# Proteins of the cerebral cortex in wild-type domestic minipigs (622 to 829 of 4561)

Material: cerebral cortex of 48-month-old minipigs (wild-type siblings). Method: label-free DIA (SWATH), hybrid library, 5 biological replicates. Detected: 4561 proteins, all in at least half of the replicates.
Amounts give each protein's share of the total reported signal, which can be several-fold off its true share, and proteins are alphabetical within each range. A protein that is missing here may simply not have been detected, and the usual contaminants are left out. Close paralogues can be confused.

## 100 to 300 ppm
• A0A287A4Q2
• ABR (Active breakpoint cluster region-related protein) [A0A287A0G2]
• ACADL (Long-chain specific acyl-CoA dehydrogenase, mitochondrial) [P79274]
• ACO1 (Cytoplasmic aconitate hydratase) [A0A287BQT2]
• ACSL6 (Long-chain-fatty-acid--CoA ligase) [A0A480ZTJ9]
• ACTR3B (Actin related protein 3B) [A0A480JZH7]
• AK3 (GTP:AMP phosphotransferase AK3, mitochondrial) [A0A4X1W814]
• ALDH1A1 (Aldehyde dehydrogenase 1A1) [I3LRS5]
• ANKFY1 (Rabankyrin-5) [A0A287B5D6]
• ANO3 (Anoctamin) [A0A4X1SZW6]
• ANXA11 (Annexin) [F1S2E2]
• ANXA7 (Annexin) [F1SU59]
• AP3D1 (AP-3 complex subunit delta-1) [A0A5G2R519]
• APPL1 (DCC-interacting protein 13-alpha) [B5LX40]
• ARHGAP1 (Rho GTPase activating protein 1) [A0A5G2QDJ1]
• ARHGEF7 (Rho guanine nucleotide exchange factor 7) [A0A287B6C4]
• ARPC1A (Actin-related protein 2/3 complex subunit) [F1REX9]
• ARPC5L (Actin-related protein 2/3 complex subunit 5) [A0A5K1VDW0]
• ATP5PF (ATP synthase peripheral stalk subunit F6, mitochondrial) [P13618]
• ATP6V1F (V-type proton ATPase subunit F) [A0A8D1H0W9]
• ATP6V1G2 (V-type proton ATPase subunit G 2) [Q9TSV6]
• BLVRB (Flavin reductase (NADPH)) [I3LQH7]
• BPHL (Biphenyl hydrolase like) [F1RWY7]
• BSG (Basigin) [A0A5G2QGZ8]
• CACYBP (Calcyclin-binding protein) [F1S710]
• CADM4 (Cell adhesion molecule 4) [F1RMV8]
• CAMK4 (Calcium/calmodulin dependent protein kinase IV) [A0A286ZKQ7]
• CANX (Calnexin) [A0A4X1VV61]
• CAPNS1 (Calpain small subunit 1) [P04574]
• CAPZA1 (F-actin-capping protein subunit alpha-1) [A0PFK5]
• CD47 (Leukocyte surface antigen CD47) [A0A5G2R5L9]
• CD9 (Tetraspanin) [I3LPR3]
• CDC37 (Hsp90 co-chaperone Cdc37) [Q684M6]
• CDK5 (Cyclin-dependent kinase 5) [Q197W4]
• CDK5RAP1 (Alpha-1-syntrophin) [F1S4Z9]
• CEND1 (Cell cycle exit and neuronal differentiation protein 1) [Q29026]
• CHL1 (Neural cell adhesion molecule L1-like protein) [A0A287ASJ8]
• CISD1 (CDGSH iron sulfur domain 1) [A0A8D0WFJ4]
• CLASP2 (CLIP-associating protein 1) [F1RRD7]
• CLIC4 (Chloride intracellular channel protein) [A0A287ADH9]
• CLU (Clusterin) [Q29549]
• CNTNAP1 (Contactin associated protein 1) [A0A4X1TZ75]
• COPA (Coatomer subunit alpha) [F1RJX8]
• COPS4 (COP9 signalosome complex subunit 4) [A7Y521]
• CORO1B (Coronin) [F1RUX1]
• CORO1C (Coronin) [F1RGA9]
• CPE (Carboxypeptidase E) [A1IU54]
• CPNE6 (Copine-6) [F1SGL6]
• CRK (Adapter molecule crk) [A0A286ZTD8]
• CRYZ (Quinone oxidoreductase) [Q0MVN8]
• CSDE1 (Cold shock domain-containing protein E1) [A0A287B2T9]
• CSTB (Cystatin-B) [Q29290]
• CTSB (Cathepsin B) [A1E295]
• CTTN (Src substrate cortactin) [A0A5G2QWJ7]
• DARS1 (Aspartate--tRNA ligase, cytoplasmic) [A0A8W4FEH7]
• DBT (Dihydrolipoamide acetyltransferase component of pyruvate dehydrogenase complex) [A0A5G2QFH7]
• DDAH2 (DDAH family member 2, ADMA-independent) [A0A287A5S7]
• DDB1 (Damage specific DNA binding protein 1) [A0A8W4FAP7]
• DDT (D-dopachrome decarboxylase) [A0A8W4FG18]
• DDX39B (Spliceosome RNA helicase DDX39B) [Q29024]
• DHDH (Trans-1,2-dihydrobenzene-1,2-diol dehydrogenase) [Q9TV69]
• DLG2 (Discs large MAGUK scaffold protein 2) [A0A4X1U5M2]
• DLG4 (Discs large MAGUK scaffold protein 4) [A0A286ZUM2]
• DMTN (Dematin) [F1RMC1]
• DNAJA2 (DnaJ homolog subfamily A member 2) [F1RP05]
• DYNC1I1 (Cytoplasmic dynein 1 intermediate chain 1) [A0A287AZJ1]
• DYNC1LI1 (Dynein light intermediate chain) [A0A287AIW3]
• EFTUD2 (116 kDa U5 small nuclear ribonucleoprotein component) [F1RQZ9]
• EPHX2 (Bifunctional epoxide hydrolase 2) [Q6Q2C2]
• EPN1 (Epsin 1) [A0A286ZY48]
• EPS15L1 (Epidermal growth factor receptor substrate 15-like 1) [A0A287B5N2]
• ERP29 (Endoplasmic reticulum resident protein 29) [F1RJM2]
• FKBP3 (peptidylprolyl isomerase) [I3LR51]
• FLOT2 (Flotillin) [A0A287ALN0]
• G6PD (Glucose-6-phosphate 1-dehydrogenase) [A0A8W4FNL6]
• GJA1 (Gap junction alpha-1 protein) [Q29101]
• GNAS (Guanine nucleotide-binding protein G(s) subunit alpha) [A5GFT9]
• GNAZ (Guanine nucleotide-binding protein G(z) subunit alpha) [F1RLT6]
• GNG3 (Guanine nucleotide-binding protein subunit gamma) [A0A286ZLJ8]
• GPHN (Gephyrin) [A0A287AFJ9]
• GPR158 (G protein-coupled receptor 158) [A0A287BJY1]
• GRB2 (Growth factor receptor-bound protein 2) [A0A4X1UZ75]
• GRHPR (Glyoxylate reductase/hydroxypyruvate reductase) [F1ST73]
• HADH (Hydroxyacyl-coenzyme A dehydrogenase, mitochondrial) [P00348]
• HADHB (Trifunctional enzyme subunit beta, mitochondrial) [A0A4X1TSN2]
• HAGH (Hydroxyacylglutathione hydrolase, mitochondrial) [A0A287AZ17]
• HDHD2 (Haloacid dehalogenase-like hydrolase domain-containing protein 2) [F1RZX9]
• HIBADH (3-hydroxyisobutyrate dehydrogenase, mitochondrial) [F1SHU0]
• HMGB1 (High mobility group protein B1) [A0A8W4FKZ0]
• HNRNPA3 (Heterogeneous nuclear ribonucleoprotein A3) [F2Z5B4]
• HNRNPH1 (Heteroous nuclear ribonucleoprotein H1) [I3L816]
• HNRNPL (Heteroous nuclear ribonucleoprotein L) [A0A287AJX7]
• HNRNPM (Heterogeneous nuclear ribonucleoprotein M) [A0A287BL93]
• HNRNPUL2 (Heterogeneous nuclear ribonucleoprotein U-like protein 2) [A0A287APR9]
• HPCAL1 (Hippocalcin-like protein 1) [Q06AT0]
• HRAS (small monomeric GTPase) [A0A287B4D9]
• IMPA1 (Inositol-1-monophosphatase) [A0A287AVN0]
• IPO5 (Importin 5) [A0A5G2RIC0]
• KIF1A (plus-end-directed kinesin ATPase) [A0A5G2QWP9]
• KYAT3 (Kynurenine--oxoglutarate transaminase 3) [A0A4X1UCK3]
• LANCL2 (LanC-like protein 2) [A0A287AQ33]
• LGALSL (Galectin) [I3L8J2]
• LMNA (Prelamin-A/C) [Q3ZD69]
• LOC100514912 (Elongation factor 1-alpha) [F1STM4]
• MAL2 (MAL2 proteolipid protein) [C3UP60]
• MAP2K4 (Dual specificity mitogen-activated protein kinase kinase 4) [F1SS51]
• MAT2A (S-adenosylmethionine synthase) [D0G777]
• MAT2B (Methionine adenosyltransferase 2 subunit beta) [A0A287AEU6]
• MGLL (Monoglyceride lipase) [A0A286ZUB0]
• MPI (Mannose-6-phosphate isomerase) [A0A287BNZ5]
• MSN (Moesin) [A0A8W4FGG7]
• MTCH2 (Mitochondrial carrier homolog 2) [A0A8D0RU74]
• MYL6 (Myosin light polypeptide 6) [P60662]
• NAXD (ATP-dependent (S)-NAD(P)H-hydrate dehydratase) [A0A480VIL3]
• NAXE (NAD(P)H-hydrate epimerase) [A0A5G2QPA8]
• NBEA (Neurobeachin) [A0A287BJF5]
• NDRG1 (N-myc downstream regulated 1) [A0A287BKE2]
• NDRG3 (Protein NDRG2) [A0A287AM44]
• NDRG4 (Protein NDRG4) [A0A287BRH1]
• NDUFA2 (NADH dehydrogenase [ubiquinone] 1 alpha subcomplex subunit 2) [F1RGE3]
• NDUFA5 (NADH dehydrogenase [ubiquinone] 1 alpha subcomplex subunit 5) [A0A287BAW0]
• NDUFA8 (NADH dehydrogenase [ubiquinone] 1 alpha subcomplex subunit 8) [F1SLR1]
• NDUFB11 (NADH dehydrogenase [ubiquinone] 1 beta subcomplex subunit 11, mitochondrial) [A0A287BMW6]
• NDUFB4 (NADH dehydrogenase [ubiquinone] 1 beta subcomplex subunit 4) [A0A4X1T6M0]
• NDUFS4 (NADH dehydrogenase [ubiquinone] iron-sulfur protein 4, mitochondrial) [A0A4X1SN37]
• NDUFS6 (NADH dehydrogenase [ubiquinone] iron-sulfur protein 6, mitochondrial) [F1S031]
• NEGR1 (Neuronal growth regulator 1) [A0A287BA17]
• NHERF1 (Na(+)/H(+) exchange regulatory cofactor NHE-RF) [B8XH67]
• NRXN3 (Neurexin 3) [A0A287AG03]
• NUDC (Nuclear migration protein nudC) [A0A287B8R2]
• OAT (Ornithine aminotransferase) [F1SDP3]
• OGT (UDP-N-acetylglucosamine--peptide N-acetylglucosaminyltransferase 110 kDa subunit) [K7GSL3]
• OLA1 (Obg-like ATPase 1) [A0A5G2RAQ9]
• PA2G4 (Proliferation-associated protein 2G4) [A0A8D0X235]
• PACS1 (Phosphofurin acidic cluster sorting protein 1) [A0A287BMC4]
• PAFAH1B3 (Platelet-activating factor acetylhydrolase IB subunit alpha1) [F1RGI2]
• PALS2 (MAGUK p55 subfamily member 6 isoform X1) [A0A4X1U2R8]
• PARP1 (Poly [ADP-ribose] polymerase) [I3LDH3]
• PCDH1 (Protocadherin 1) [A0A287AU89]
• PCP4 (Purkinje cell protein 4) [A0A4X1TM78]
• PDE2A (Phosphodiesterase) [I3LNQ5]
• PFN1 (Profilin) [F1RFY1]
• PGRMC1 (Membrane-associated progesterone receptor component 1) [Q95250]
• PHPT1 (14 kDa phosphohistidine phosphatase) [P59083]
• PI4KA (Phosphatidylinositol 4-kinase alpha) [A0A286ZXT3]
• PIP4K2A (Phosphatidylinositol 5-phosphate 4-kinase type-2 alpha) [F1RVI6]
• PITPNA (Phosphatidylinositol transfer protein alpha isoform) [A0A5G2R815]
• PKLR (Pyruvate kinase) [A0A286ZYV7]
• PLD3 (5'-3' exonuclease PLD3) [A0A287AQV3]
• PLS3 (Plastin-3) [A0A5K1TXL1]
• PPFIA3 (PTPRF interacting protein alpha 3) [I3LBV8]
• PREP (Prolyl endopeptidase) [P23687]
• PSMA2 (Proteasome subunit alpha type-2) [A0A8W4FNV3]
• PSMA3 (Proteasome subunit alpha type) [F1SSL6]
• PSMA4 (Proteasome subunit alpha type) [A0A5G2QL81]
• PSMA5 (Proteasome subunit alpha type) [F2Z5K2]
• PSMA6 (Proteasome subunit alpha type) [F2Z5N0]
• PSMC5 (26S proteasome regulatory subunit 8) [P62197]
• PSMD1 (26S proteasome non-ATPase regulatory subunit 1) [F1SMW9]
• PSMD11 (26S proteasome non-ATPase regulatory subunit 11) [F1RKW8]
• PSMD2 (26S proteasome non-ATPase regulatory subunit 2) [A0A480JRT9]
• PTK2B (Protein-tyrosine kinase 2-beta) [F1RJS6]
• PTPA (Serine/threonine-protein phosphatase 2A activator) [A0A287BT03]
• RAB10 (small monomeric GTPase) [A0A4X1TSZ3]
• RAB14 (RAB14, member RAS onco family) [A0A287BPB8]
• RAB5C (small monomeric GTPase) [A0A4X1U6G7]
• RACK1 (Small ribosomal subunit protein RACK1) [P63246]
• RANBP1 (Ran-specific GTPase-activating protein) [A0A287BA60]
• RELCH (RAB11-binding protein RELCH) [A0A287AQ39]
• RHOB (RHOB) [Q06AT8]
• RIDA (2-iminobutanoate/2-iminopropanoate deaminase) [A0A286ZNH3]
• RNPEP (Aminopeptidase B) [A0A287AM26]
• RPL7 (Large ribosomal subunit protein uL30) [A0A8W4FHN2]
• RPLP0 (Large ribosomal subunit protein uL10) [Q29214]
• RPLP2 (Large ribosomal subunit protein P2) [F1RYZ0]
• RPS12 (Small ribosomal subunit protein eS12) [P46405]
• RPS3 (Small ribosomal subunit protein uS3) [Q0Z8U2]
• RPS3A (Small ribosomal subunit protein eS1) [A0A4X1SK65]
• RPS7 (40S ribosomal protein S7) [A0A287A9Y6]
• RTCB (RNA-splicing ligase RtcB homolog) [Q19PY3]
• SBF1 (SET binding factor 1) [F1RXT5]
• SEC31A (Protein transport protein Sec31A) [A0A5G2QUP2]
• SH3BGRL3 (SH3 domain-binding glutamic acid-rich-like protein) [A0A286ZWS0]
• SLC4A4 (Electrogenic sodium bicarbonate cotransporter 1) [Q4U116]
• SPTB (Spectrin beta chain) [A0A4X1UE92]
• SRCIN1 (SRC kinase signaling inhibitor 1) [A0A287ABA1]
• STRAP (Serine-threonine kinase receptor-associated protein) [A0A4X1VAU7]
• SV2B (Synaptic vesicle glycoprotein 2B) [A0A8W4F8I3]
• SYNGR1 (Synaptogyrin) [I3LLM8]
• SYNPR (Synaptoporin) [A0A480EFR8]
• SYT12 (Synaptotagmin-12) [I3LK76]
• TARS1 (threonine--tRNA ligase) [F1SP18]
• THOP1 (Thimet oligopeptidase) [A0A287AJM8]
• TOLLIP (Toll-interacting protein) [A0A287A3T1]
• TOM1 (Target of Myb protein 1 isoform 1) [A0A287BFT5]
• TPM1 (Tropomyosin 1) [A0A287BHM1]
• TPM4 (Tropomyosin alpha-4 chain) [P67937]
• TST (Sulfurtransferase) [F1SKL2]
• TXNL1 (Thioredoxin-like protein 1) [F1S1X9]
• UBE2NL (Ubiquitin conjugating enzyme E2 N) [A0A5G2QZC6]
• USO1 (General vesicular transport factor p115) [F1RYU9]
• VAMP2 (Vesicle associated membrane protein 2) [A0A5G2R276]
• VAPA (Vesicle-associated membrane protein-associated protein A) [A0A287AC42]
• VAPB (VAMP associated protein B and C) [A0A287B186]
• VPS29 (Vacuolar protein sorting-associated protein 29) [F1RNN0]
• WDR47 (WD repeat domain 47) [A0A5G2QLE0]
• XPNPEP1 (Xaa-Pro aminopeptidase 1) [A0A286ZIJ1]
• YARS1 (Tyrosine--tRNA ligase) [I3L804]